# Vitis vinifera VIT_02s0012g01250, Mitochondrial carnitine/acylcarnitine carrier-like protein

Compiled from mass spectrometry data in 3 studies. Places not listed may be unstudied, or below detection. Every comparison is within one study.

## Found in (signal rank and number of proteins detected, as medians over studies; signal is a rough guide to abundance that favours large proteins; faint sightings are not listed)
* leaf | rank 110 of 2900 (1 study)
* leaf (Vitis vinifera with Grapevine red blotch virus) | rank 120 of 3000 (1 study)
* young leaf | rank 140 of 2400 (1 study)
* young leaf (Vitis vinifera with Grapevine red blotch virus) | rank 170 of 2400 (1 study)
* leaf petiole (Vitis vinifera with Grapevine red blotch virus) | rank 610 of 4000 (1 study)
* leaf petiole | rank 660 of 3900 (1 study)
* berry skin (Vitis vinifera with Vitis labrusca) | rank 450 of 820 (1 study)
* berry skin (Vitis vinifera with Vitis berlandieri with Vitis riparia) | rank 550 of 1000 (1 study)
* berry skin | rank 710 of 1000 (1 study)
* berry mesocarp | rank 860 of 1400 (1 study)